# Metabolite changes in human SEM B-ALL cells treated with the IGF2BP3 inhibitor I3IN002

IGF2BP3 is an oncofetal RNA-binding protein that recognises N6-methyladenosine on mRNA and stabilises its targets. It is highly expressed in some B-cell acute lymphoblastic leukemias. SEM B-ALL cells were treated with the small-molecule IGF2BP3 inhibitor I3IN002 or with DMSO as the vehicle, and were grown on uniformly 13C-labelled glucose for 24 hours before methanol extraction. Metabolites were measured by targeted HILIC LC-MS in negative ion mode.

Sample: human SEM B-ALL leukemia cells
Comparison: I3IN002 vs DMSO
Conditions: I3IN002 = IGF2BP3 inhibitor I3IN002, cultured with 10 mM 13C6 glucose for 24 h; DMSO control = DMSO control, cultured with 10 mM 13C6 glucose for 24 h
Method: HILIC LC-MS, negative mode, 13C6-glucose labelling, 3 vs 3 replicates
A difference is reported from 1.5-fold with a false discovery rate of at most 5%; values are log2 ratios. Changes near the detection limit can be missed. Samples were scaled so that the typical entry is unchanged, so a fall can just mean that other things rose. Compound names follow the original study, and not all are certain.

Of 52 compounds tested, 6 were higher and 12 lower in “I3IN002” than in “DMSO control”.

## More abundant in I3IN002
Uridine: +2.0, q=0.01; Thiosulfate: +1.7, q=0.04; Glycerol: +1.3, q=0.04; CMP: +1.0, q=0.04; Citric acid: +0.9, q=0.04; 5-Oxoproline: +0.8, q=0.04.

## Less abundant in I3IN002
Fructose 1,6-bisphosphate: -2.0, q=0.01; CTP: -1.7, q=0.01; ATP: -1.5, q=0.01; 4-Hydroxyphenyllactic acid: -1.4, q=0.009; GDP: -1.3, q=0.01; Glucosamine 6-phosphate: -1.2, q=0.01; Folic acid: -1.2, q=0.04; Orotidine: -1.1, q=0.01; ADP: -0.9, q=0.04; Glucose: -0.9, q=0.04; Gluconic acid: -0.9, q=0.03; N-Acetylglucosamine 6-phosphate: -0.7, q=0.03.

Treated cells have less fructose 1,6-bisphosphate and intracellular glucose. Two hexosamine pathway intermediates, glucosamine 6-phosphate and N-acetylglucosamine 6-phosphate, are also lower, as are ATP, ADP, CTP and GDP. Uridine and CMP rise while orotidine falls, suggesting a shift in pyrimidine nucleotide handling alongside reduced energy charge.